Title: MGAL_10B091183 – Nucleosome assembly protein 1-like 1, Mytilus galloprovincialis [A0A8B6DP77]

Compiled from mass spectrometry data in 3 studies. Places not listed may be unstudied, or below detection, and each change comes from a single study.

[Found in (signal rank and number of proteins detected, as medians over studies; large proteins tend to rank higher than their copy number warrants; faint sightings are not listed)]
- hemocytes; no. 320 of 1100 (1 study)
- oocytes; no. 600 of 2700 (1 study)
- gill; no. 1000 of 3600 (1 study)